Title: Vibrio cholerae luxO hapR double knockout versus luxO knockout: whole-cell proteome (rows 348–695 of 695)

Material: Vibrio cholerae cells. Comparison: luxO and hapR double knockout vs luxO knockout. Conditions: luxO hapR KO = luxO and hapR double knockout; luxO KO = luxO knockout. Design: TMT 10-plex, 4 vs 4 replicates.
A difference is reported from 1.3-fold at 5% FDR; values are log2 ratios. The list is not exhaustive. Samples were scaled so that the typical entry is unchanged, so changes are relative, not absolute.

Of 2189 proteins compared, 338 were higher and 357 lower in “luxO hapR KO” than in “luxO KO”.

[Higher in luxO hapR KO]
symbol	description	log2_fold_change	q
VC_0717	Protease, putative	+0.6	5e-06
VC_1268	L,D-TPase catalytic domain-containing protein	+0.6	2e-05
VC_1915	30S ribosomal protein S1	+0.6	3e-06
VC_0749	Iron-sulfur cluster assembly scaffold protein IscU	+0.6	0.0008
VC_1217	N-acetyltransferase domain-containing protein	+0.5	8e-05
VC_0840	Accessory colonization factor AcfB	+0.5	0.001
trmB	tRNA (guanine-N(7)-)-methyltransferase	+0.5	4e-05
rpsT	Small ribosomal subunit protein bS20	+0.5	0.0003
ackA1	Acetate kinase 1	+0.5	6e-06
rfbB	Phosphomannomutase	+0.5	0.0002
rpmC	Large ribosomal subunit protein uL29	+0.5	0.03
VC_0449	Methyl-accepting chemotaxis protein	+0.5	0.0003
dcuC	Probable anaerobic C4-dicarboxylate transporter DcuC	+0.5	0.02
VC_0070	DNA-binding protein H-NS-like N-terminal domain-containing protein	+0.5	0.001
VC_2699	Anaerobic C4-dicarboxylate transporter	+0.5	0.003
VC_2224	GGDEF family protein	+0.5	0.0003
rnfG	Ion-translocating oxidoreductase complex subunit G	+0.5	0.001
VC_0910	PTS system, trehalose-specific IIBC component	+0.5	2e-05
rplQ	Large ribosomal subunit protein bL17	+0.5	4e-06
VC_2676	Cell division protein FtsN, putative	+0.5	0.003
purL	Phosphoribosylformylglycinamidine synthase	+0.5	2e-05
guaA	GMP synthase [glutamine-hydrolyzing]	+0.5	2e-05
VC_A0893	Soluble cytochrome b562	+0.5	0.01
tig	Trigger factor	+0.5	8e-06
purD	Phosphoribosylamine--glycine ligase	+0.5	1e-05
deaD	ATP-dependent RNA helicase DeaD	+0.5	8e-05
VC_0232	Capsular polysaccharide biosynthesis protein	+0.5	2e-05
recN	DNA repair protein RecN	+0.5	0.0005
VC_1319	Histidine kinase	+0.5	0.003
VC_1622	Outer membrane protein, putative	+0.5	2e-05
cdgJ	Cyclic di-GMP phosphodiesterase CdgJ	+0.5	0.002
VC_2026	Large ribosomal RNA subunit accumulation protein YceD	+0.5	0.04
dxr	1-deoxy-D-xylulose 5-phosphate reductoisomerase	+0.5	0.001
VC_A0960	GGDEF family protein	+0.5	0.0004
VC_1278	Transcriptional regulator, MarR family	+0.5	0.008
VC_1196	DUF2786 domain-containing protein	+0.5	0.0006
nspC	Carboxynorspermidine/carboxyspermidine decarboxylase	+0.5	4e-05
VC_1910	tRNA-(MS[2]IO[6]A)-hydroxylase	+0.5	9e-05
VC_A0005	DUF3283 family protein	+0.5	0.006
rsmG	Ribosomal RNA small subunit methyltransferase G	+0.5	0.0001
fabH1	Beta-ketoacyl-[acyl-carrier-protein] synthase III 1	+0.5	7e-06
VC_2223	Pseudouridine synthase	+0.5	0.0001
VC_1106	Preprotein translocase SecA subunit-related protein	+0.5	0.02
nanE	Putative N-acetylmannosamine-6-phosphate 2-epimerase	+0.5	4e-05
glmS	Glutamine--fructose-6-phosphate aminotransferase [isomerizing]	+0.5	4e-06
VC_1849	Peptidyl-prolyl cis-trans isomerase	+0.5	4e-05
VC_1520	ABC transporter, ATP-binding protein	+0.5	4e-05
VC_1025	Molybdenum cofactor biosynthesis protein B	+0.5	6e-05
VC_2392	Mutator MutT protein	+0.5	0.001
VC_1621	Agglutination protein	+0.5	2e-05
VC_0170	Peptide ABC transporter, ATP-binding protein	+0.5	2e-05
VC_2113	Transporting ATPase	+0.5	0.0009
VC_0608	Iron(III) ABC transporter, periplasmic iron-compound-binding protein	+0.5	0.001
miaB	tRNA-2-methylthio-N(6)-dimethylallyladenosine synthase	+0.5	2e-05
VC_0695	Phospho-2-dehydro-3-deoxyheptonate aldolase	+0.5	1e-05
VC_0863	Aminobenzoyl-glutamate transport protein	+0.5	0.003
VC_0389	Na+/H+ antiporter, putative	+0.5	0.02
VC_A0945	Maltodextrin-binding protein	+0.5	0.0002
VC_1264	Iron-regulated protein A, putative	+0.5	0.008
VC_0745	Nus factor SuhB	+0.5	4e-05
VC_A0201	Uncharacterized protein	+0.5	0.001
VC_A0291	Site-specific recombinase IntI4	+0.5	0.02
VC_1701	HotDog ACOT-type domain-containing protein	+0.5	0.03
cdpA	Cyclic di-GMP phosphodiesterase CdpA	+0.5	0.03
VC_0047	LysM domain-containing protein	+0.5	0.0004
VC_2356	Sodium/alanine symporter	+0.5	0.0004
rpsP	Small ribosomal subunit protein bS16	+0.5	0.0004
VC_A0608	5'-nucleotidase	+0.5	0.008
VC_2112	YfcL protein	+0.5	0.0005
tdh	L-threonine 3-dehydrogenase	+0.5	0.0001
glyA2	Serine hydroxymethyltransferase 2	+0.5	2e-05
VC_1565	Outer membrane protein TolC, putative	+0.5	0.008
VC_A0801	Inosine-guanosine kinase	+0.5	0.0002
nqrC	Na(+)-translocating NADH-quinone reductase subunit C	+0.5	0.003
fabF	3-oxoacyl-[acyl-carrier-protein] synthase 2	+0.5	6e-05
glmM	Phosphoglucosamine mutase	+0.5	4e-06
VC_2485	Transcriptional regulator, LysR family	+0.5	0.0004
galK	Galactokinase	+0.5	6e-05
ackA2	Acetate kinase 2	+0.5	0.001
VC_1201	DUF3581 domain-containing protein	+0.5	0.02
VC_0806	FAD-dependent protein C-terminal domain-containing protein	+0.5	4e-05
mnmA	tRNA-specific 2-thiouridylase MnmA	+0.5	3e-05
VC_2022	Malonyl CoA-acyl carrier protein transacylase	+0.5	0.0007
rpoZ	DNA-directed RNA polymerase subunit omega	+0.5	0.002
VC_0080	Oxidoreductase	+0.5	0.004
VC_1507	Phospho-2-dehydro-3-deoxyheptonate aldolase	+0.5	0.0002
VC_2289	FAD:protein FMN transferase	+0.5	0.0003
gph	Phosphoglycolate phosphatase	+0.5	5e-05
proQ	RNA chaperone ProQ	+0.4	0.0007
ttcA	tRNA-cytidine(32) 2-sulfurtransferase	+0.4	0.001
tsf	Elongation factor Ts	+0.4	7e-05
efp	Elongation factor P	+0.4	3e-05
VC_1768	Methylase_S domain-containing protein	+0.4	0.0006
VC_2531	PTS system, nitrogen regulatory IIA component	+0.4	0.0002
uup	ATP-binding protein Uup	+0.4	2e-05
rraB	Regulator of ribonuclease activity B	+0.4	0.01
murI	Glutamate racemase	+0.4	0.0002
def2	Peptide deformylase 2	+0.4	0.0002
VC_0516	Phage integrase	+0.4	0.006
guaB	Inosine-5'-monophosphate dehydrogenase	+0.4	0.0001
VC_A0921	PlsC domain-containing protein	+0.4	0.0004
uppS	Ditrans,polycis-undecaprenyl-diphosphate synthase ((2E,6E)-farnesyl-diphosphate specific)	+0.4	0.0006
fabG	3-oxoacyl-[acyl-carrier-protein] reductase FabG	+0.4	4e-05
VC_2497	Uncharacterized protein	+0.4	0.0004
VC_A0747	Glycerol-3-phosphate dehydrogenase	+0.4	2e-05
malK	Maltose/maltodextrin import ATP-binding protein MalK	+0.4	0.0003
VC_0803	RNA methyltransferase, TrmH family	+0.4	0.04
secY	Protein translocase subunit SecY	+0.4	0.002
accD	Acetyl-coenzyme A carboxylase carboxyl transferase subunit beta	+0.4	4e-05
VC_1852	UPF0225 protein VC_1852	+0.4	0.007
rpmD	Large ribosomal subunit protein uL30	+0.4	0.0002
accA	Acetyl-coenzyme A carboxylase carboxyl transferase subunit alpha	+0.4	1e-05
psd	Phosphatidylserine decarboxylase proenzyme	+0.4	0.0001
folD	Bifunctional protein FolD	+0.4	6e-05
pta	Phosphate acetyltransferase	+0.4	1e-05
VC_2413	Acetyltransferase component of pyruvate dehydrogenase complex	+0.4	5e-05
rplX	Large ribosomal subunit protein uL24	+0.4	0.0001
VC_A0864	Methyl-accepting chemotaxis protein	+0.4	0.01
rlmL	Ribosomal RNA large subunit methyltransferase K/L	+0.4	4e-05
pyrH	Uridylate kinase	+0.4	0.002
VC_0269	Mannose-6-phosphate isomerase	+0.4	0.0008
VC_2435	ADP-ribose pyrophosphatase	+0.4	0.0009
tmaR	Pole-localizer protein TmaR	+0.4	0.01
VC_2099	Flavodoxin	+0.4	0.0005
VC_1409	Multidrug resistance protein, putative	+0.4	0.01
VC_A0749	Anaerobic glycerol-3-phosphate dehydrogenase, subunit C	+0.4	0.0008
lplA	Lipoate-protein ligase A	+0.4	0.01
VC_1711	UPF0313 protein VC_1711	+0.4	0.003
VC_A0627	rRNA methylase, putative	+0.4	0.005
rpsQ	Small ribosomal subunit protein uS17	+0.4	0.0002
pyrG	CTP synthase	+0.4	4e-05
VC_A0582	Uncharacterized protein	+0.4	0.02
msrB	Peptide methionine sulfoxide reductase MsrB	+0.4	0.02
rluD	Ribosomal large subunit pseudouridine synthase D	+0.4	7e-05
lamB	Maltoporin	+0.4	4e-05
groEL2	Chaperonin GroEL 2	+0.4	0.001
tgt	Queuine tRNA-ribosyltransferase	+0.4	0.0003
purE	N5-carboxyaminoimidazole ribonucleotide mutase	+0.4	0.007
VC_0249	RfbL protein	+0.4	0.0008
VC_1055	Nucleoid-associated protein VC_1055	+0.4	0.0008
VC_0812	Helicase-related protein	+0.4	0.004
VC_2352	Nucleoside permease	+0.4	0.02
rnpA	Ribonuclease P protein component	+0.4	0.0003
fadR	Fatty acid metabolism regulator protein	+0.4	0.0003
gltX	Glutamate--tRNA ligase	+0.4	6e-05
VC_A0768	ATP-dependent RNA helicase, DEAD box family	+0.4	0.0003
VC_0914	Multidrug resistance protein, putative	+0.4	0.0008
VC_1246	SAM-dependent methyltransferase	+0.4	0.01
VC_A0974	Methyl-accepting chemotaxis protein	+0.4	0.003
srmB	ATP-dependent RNA helicase SrmB	+0.4	2e-05
VC_A0871	Transcriptional regulator, GntR family	+0.4	0.02
purK	N5-carboxyaminoimidazole ribonucleotide synthase	+0.4	0.001
VC_2253	Putative zinc metalloprotease VC_2253	+0.4	0.005
tpx	Thiol peroxidase	+0.4	0.0001
dnaK	Chaperone protein DnaK	+0.4	0.001
VC_A0540	Formate transporter 1, putative	+0.4	0.005
map	Methionine aminopeptidase	+0.4	0.01
VC_0947	Serine-type D-Ala-D-Ala carboxypeptidase	+0.4	0.0002
VC_0519	GatB/YqeY domain-containing protein	+0.4	0.002
VC_1209	Elongation factor P-like protein	+0.4	5e-05
VC_1876	UPF0434 protein VC_1876	+0.4	0.01
VC_0199	Hemolysin secretion ATP-binding protein, putative	+0.4	0.007
purM	Phosphoribosylformylglycinamidine cyclo-ligase	+0.4	0.0008
VC_A0171	VWFA domain-containing protein	+0.4	0.004
greB	Transcription elongation factor GreB	+0.4	0.02

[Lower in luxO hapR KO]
symbol	protein_name	log2_fold_change	q
VC_1598	ABC transporter, periplasmic substrate-binding protein-related protein	-0.8	0.0006
VC_1369	NMT1 domain-containing protein	-0.8	0.002
VC_A0788	DnaJ-related protein	-0.8	0.0003
VC_0072	Sensory box/GGDEF family protein	-0.8	7e-05
VC_A0829	Acetyl-CoA synthase	-0.8	1e-05
VC_A0190	PAS domain-containing protein	-0.8	3e-06
VC_A0638	Transporter, AcrB/D/F family	-0.8	0.001
VC_1353	GGDEF family protein	-0.8	8e-05
maiA	Probable maleylacetoacetate isomerase	-0.8	3e-05
VC_A0798	CbbY family protein	-0.8	0.001
VC_1085	Histidine kinase	-0.8	1e-05
VC_1087	Response regulator	-0.8	4e-05
VC_1652	Response regulator VieA	-0.8	6e-05
VC_2358	Hemerythrin domain-containing protein	-0.7	0.002
VC_1433	UspA domain-containing protein	-0.7	4e-05
VC_A0116	ClpB protein	-0.7	1e-06
luxP	Autoinducer 2-binding periplasmic protein LuxP	-0.7	1e-05
VC_0957	Zinc ribbon-containing protein	-0.7	0.003
VC_A0593	Exopolyphosphatase-related protein	-0.7	6e-05
VC_1602	Chemotaxis protein CheV	-0.7	9e-07
VC_1405	Methyl-accepting chemotaxis protein	-0.7	0.01
VC_A0033	Phosphatase	-0.7	0.0001
VC_A0328	Biphenyl-2,3-diol 1,2-dioxygenase III-related protein	-0.7	0.002
acyP	Acylphosphatase	-0.7	0.002
ihfA	Integration host factor subunit alpha	-0.7	7e-05
VC_1895	Lipoprotein	-0.7	0.0004
VC_1673	Transporter, AcrB/D/F family	-0.7	0.0001
cheR1	Chemotaxis protein methyltransferase 1	-0.7	1e-06
VC_A0659	Protein F-related protein	-0.7	2e-05
VC_2378	Uncharacterized protein	-0.7	0.0002
flaC	Flagellin C	-0.7	7e-07
VC_A0759	Arginine ABC transporter, periplasmic arginine-binding protein	-0.7	0.002
VC_1125	Lipoprotein	-0.7	6e-05
VC_A1055	Transcriptional regulator, LysR family	-0.7	0.0002
VC_A0594	Hemolysin	-0.7	0.0002
VC_A0806	DUF3024 domain-containing protein	-0.7	0.0002
VC_1298	Methyl-accepting chemotaxis protein	-0.7	5e-05
hlyB	Methyl-accepting chemotaxis protein HlyB	-0.6	5e-06
kdkA	3-deoxy-D-manno-octulosonic acid kinase	-0.6	0.001
nnr	Bifunctional NAD(P)H-hydrate repair enzyme Nnr	-0.6	0.0001
VC_A0406	Outer membrane lipoprotein Blc	-0.6	2e-05
VC_0392	Aminotransferase, class V	-0.6	3e-06
proB	Glutamate 5-kinase	-0.6	5e-05
VC_0330	Regulator of sigma D	-0.6	0.0003
shyB	Peptidoglycan DD-endopeptidase ShyB	-0.6	0.0004
VC_1863	Amino acid ABC transporter, periplasmic amino acid-binding protein	-0.6	2e-05
VC_1086	Response regulator	-0.6	0.0004
VC_0995	PTS system, N-acetylglucosamine-specific IIABC component	-0.6	0.0003
VC_1889	Ribosomal-protein-serine acetyltransferase, putative	-0.6	0.002
VC_A0189	Response regulator	-0.6	0.0003
VC_A0345	DUF1349 domain-containing protein	-0.6	0.001
VC_1601	Solute-binding protein family 3/N-terminal domain-containing protein	-0.6	0.0003
cysI	Sulfite reductase [NADPH] hemoprotein beta-component	-0.6	3e-05
VC_1158	Uncharacterized protein	-0.6	3e-06
VC_A0658	Methyl-accepting chemotaxis protein	-0.6	1e-05
VC_A0702	Iron-containing alcohol dehydrogenase	-0.6	0.0005
VC_1346	Fumarylacetoacetate hydrolase family protein	-0.6	0.0002
VC_0892	Chemotaxis protein PomA	-0.6	7e-05
VC_1156	Histidine kinase	-0.6	8e-05
VC_0538	Thiosulfate ABC transporter, periplasmic thiosulfate-binding protein	-0.6	7e-05
VC_0282	Methyl-accepting chemotaxis protein	-0.6	1e-05
metAS	Homoserine O-succinyltransferase	-0.6	0.0003
VC_A0050	Tetratricopeptide repeat protein	-0.6	0.0004
VC_A0644	NADH oxidase, putative	-0.6	2e-05
VC_2530	Sigma-54 modulation protein, putative	-0.6	6e-05
glgC1	Glucose-1-phosphate adenylyltransferase 1	-0.6	2e-05
lpp	Major outer membrane lipoprotein Lpp	-0.6	0.003
VC_0402	MSHA biogenesis protein MshL	-0.6	2e-06
VC_A1085	Flagellar Assembly Protein A N-terminal region domain-containing protein	-0.5	1e-05
VC_1183	Agglutination protein	-0.5	0.0005
ilvC	Ketol-acid reductoisomerase (NADP(+))	-0.5	3e-05
VC_A0958	HTH cro/C1-type domain-containing protein	-0.5	3e-05
VC_A0920	Leucine-rich repeat protein	-0.5	0.003
VC_A0108	Type VI secretion system contractile sheath large subunit	-0.5	0.001
VC_2454	GGDEF family protein	-0.5	0.02
cysJ	Sulfite reductase [NADPH] flavoprotein alpha-component	-0.5	8e-05
VC_0403	MSHA biogenesis protein MshM	-0.5	0.0007
VC_A0610	Glyoxalase	-0.5	0.002
VC_0406	MSHA biogenesis protein MshG	-0.5	8e-05
VC_1157	Response regulator	-0.5	0.0003
VC_A1075	PEGA domain-containing protein	-0.5	7e-05
fruA	PTS system fructose-specific EIIB'BC component	-0.5	0.002
VC_A0830	Transcriptional regulator, LysR family	-0.5	0.0001
VC_0720	Phosphate regulon sensor protein PhoR	-0.5	8e-05
VC_A0459	Lipoprotein	-0.5	0.02
VC_A0008	Methyl-accepting chemotaxis protein	-0.5	1e-05
VC_A0971	DUF2850 domain-containing protein	-0.5	0.0007
htpX	Protease HtpX	-0.5	9e-05
flaB	Flagellin B	-0.5	7e-05
VC_0267	D-isomer specific 2-hydroxyacid dehydrogenase family protein	-0.5	5e-05
VC_2063	Phosphorelay protein LuxU	-0.5	4e-05
capV	cGAMP-activated phospholipase	-0.5	1e-05
cysH	Phosphoadenosine 5'-phosphosulfate reductase	-0.5	0.002
VC_A0257	Sensor histidine kinase	-0.5	0.0006
leuB	3-isopropylmalate dehydrogenase	-0.5	1e-05
VC_0159	RNA-binding protein	-0.5	0.001
VC_A0112	FHA domain-containing protein	-0.5	0.0002
VC_0398	MSHA biogenesis protein MshH	-0.5	0.0002
VC_2669	5-carboxymethyl-2-hydroxymuconate delta isomerase, putative	-0.5	0.01
VC_2011	Outer membrane protein beta-barrel domain-containing protein	-0.5	0.0004
VC_1101	ABC transporter substrate-binding protein	-0.5	0.0008
VC_0412	MSHA biogenesis protein MshO	-0.5	0.0004
VC_1671	Cystathionine beta-lyase	-0.5	2e-05
VC_A0159	Usp domain-containing protein	-0.5	0.0003
cysA	Sulfate/thiosulfate import ATP-binding protein CysA	-0.5	7e-05
VC_A0571	Minor tail protein	-0.5	0.002
VC_A0628	SecA-related protein	-0.5	0.001
VC_2131	Flagellar assembly protein FliH	-0.5	0.0004
ilvE	Branched-chain-amino-acid aminotransferase	-0.5	3e-05
VC_A0620	Thiosulfate sulfurtransferase SseA, putative	-0.5	0.0001
VC_1252	CinA-like protein	-0.5	0.0001
ihfB	Integration host factor subunit beta	-0.5	0.0007
VC_A1029	Glycogen operon protein GlgX	-0.5	4e-05
VC_1997	Lipoprotein	-0.5	0.003
bolA	DNA-binding transcriptional regulator BolA	-0.5	4e-05
VC_A0107	Type VI secretion system contractile sheath small subunit	-0.5	0.0004
cheB1	Protein-glutamate methylesterase/protein-glutamine glutaminase 1	-0.5	0.0001
VC_0353	Uncharacterized protein	-0.5	0.0002
VC_2038	Phosphorelay protein LuxU	-0.5	0.002
VC_1664	ABC transporter, periplasmic substrate-binding protein, putative	-0.5	0.0009
cysQ	3'(2'),5'-bisphosphate nucleotidase CysQ	-0.5	0.0005
VC_0414	DUF6701 domain-containing protein	-0.5	0.002
VC_0737	Acetoin utilization protein AcuB, putative	-0.5	0.0002
VC_A0729	Uncharacterized protein	-0.5	0.004
VC_A1105	DNA-binding response regulator	-0.5	0.01
VC_A0415	VOC domain-containing protein	-0.5	0.04
VC_1817	Sigma-54 dependent transcriptional regulator	-0.4	0.001
VC_0728	PPK2 domain-containing protein	-0.4	6e-05
flaA	Flagellin A	-0.4	0.0001
clpP	ATP-dependent Clp protease proteolytic subunit	-0.4	0.0002
VC_2450	MazG protein	-0.4	0.005
VC_2207	FlgO domain-containing protein	-0.4	0.0006
ilvD	Dihydroxy-acid dehydratase	-0.4	8e-06
slmA	Nucleoid occlusion factor SlmA	-0.4	0.0003
VC_1442	Cytochrome-c oxidase	-0.4	0.003
VC_1844	Cytochrome d ubiquinol oxidase, subunit I	-0.4	0.003
VC_A0114	Type VI secretion system baseplate subunit TssK	-0.4	0.002
VC_1659	YbhG-like alpha-helical hairpin domain-containing protein	-0.4	0.0001
VC_2061	ParA family protein	-0.4	0.003
VC_1951	Cytochrome c-type protein	-0.4	0.007
VC_A0544	OLD protein-like TOPRIM domain-containing protein	-0.4	9e-05
VC_2065	Chemotaxis protein CheY-3	-0.4	0.0007
VC_2094	Type II citrate synthase	-0.4	0.0007
VC_A0405	Uncharacterized protein	-0.4	0.01
VC_1894	Penicillin-binding protein activator LpoB	-0.4	0.0004
VC_1653	Phosphorelay protein LuxU	-0.4	0.004
rraA	Regulator of ribonuclease activity A	-0.4	0.0009
VC_1439	Cbb3-type cytochrome c oxidase subunit	-0.4	0.0004
VC_2232	TIGR03503 family protein	-0.4	0.0002
VC_A0763	AAA domain-containing protein	-0.4	2e-05
VC_2627	DamX-related protein	-0.4	0.0004
VC_0665	Sigma-54 dependent transcriptional regulator	-0.4	6e-05
thrB	Homoserine kinase	-0.4	0.0002
tolC	Outer membrane protein TolC	-0.4	3e-05
VC_A0428	Uncharacterized protein	-0.4	0.0005
VC_1236	Peptide-methionine (R)-S-oxide reductase	-0.4	0.006
glgB	1,4-alpha-glucan branching enzyme GlgB	-0.4	0.0002
VC_2081	High-affinity zinc uptake system protein ZnuA	-0.4	0.0009
nagA	N-acetylglucosamine-6-phosphate deacetylase	-0.4	8e-05
VC_2344	PilZ domain-containing protein	-0.4	0.0004
VC_A0489	Plasmid stabilization system protein	-0.4	0.02
VC_2070	Phosphohistidine phosphatase	-0.4	0.0008
VC_2130	Flagellum-specific ATP synthase FliI	-0.4	0.002
VC_1059	Oxidoreductase, short-chain dehydrogenase/reductase family	-0.4	0.0002
trpA	Tryptophan synthase alpha chain	-0.4	0.02
VC_A0270	Serine-type D-Ala-D-Ala carboxypeptidase	-0.4	4e-05
VC_A0308	Deoxyguanosinetriphosphate triphosphohydrolase-like protein 2	-0.4	8e-05
VC_2298	Lipoprotein, putative	-0.4	0.0002
VC_2092	Citrate synthase	-0.4	0.0004
fliA	RNA polymerase sigma factor FliA	-0.4	0.0002
vdcA	Diguanylate cyclase VdcA	-0.4	0.002
znuC	Zinc import ATP-binding protein ZnuC	-0.4	0.001
flaE	Flagellin E	-0.4	0.0006
VC_1154	Outer membrane protein beta-barrel domain-containing protein	-0.4	0.0002
pfkA	ATP-dependent 6-phosphofructokinase	-0.4	2e-05
VC_0408	MSHA pilin protein MshB	-0.4	0.001
VC_A0225	Glutamine amidotransferase type-2 domain-containing protein	-0.4	0.004
VC_0026	Zinc-binding alcohol dehydrogenase	-0.4	0.008
VC_2090	Succinate dehydrogenase hydrophobic membrane anchor subunit	-0.4	0.002
VC_0964	PTS system, glucose-specific IIA component	-0.4	0.0002
VC_A0552	Fatty acid cis/trans isomerase	-0.4	0.0005
VC_1676	Phage shock protein C	-0.4	0.01
VC_2033	Aldehyde-alcohol dehydrogenase	-0.4	0.0008